Mitochondrial import inner membrane translocase subunit (TIMM8A) in Gallus gallus

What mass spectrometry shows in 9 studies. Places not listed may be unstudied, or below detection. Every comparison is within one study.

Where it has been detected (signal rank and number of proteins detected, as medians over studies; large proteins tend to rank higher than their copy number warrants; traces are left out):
• liver [no. 440 of 3300 (2 studies, 220 to 660)]
• brain [no. 760 of 6300 (1 study)]
• skeletal muscle [no. 340 of 1000 (1 study)]
• DT40 cells [no. 1000 of 5100 (2 studies, 750 to 1300)]
• midbrain [no. 1100 of 5800 (1 study)]
• embryonic fibroblasts [no. 830 of 2300 (1 study)]
• chondrogenic micromass culture [no. 2200 of 5900 (1 study)]
• bursa of Fabricius (Gallus gallus with Reticuloendotheliosis virus) [no. 3000 of 5600 (1 study)]

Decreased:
• chondrogenic micromass cultures from chicken embryonic limb bud chondroprogenitor cells | day 6 vs day 1 of chondrogenic culture | 1.5x (n=3)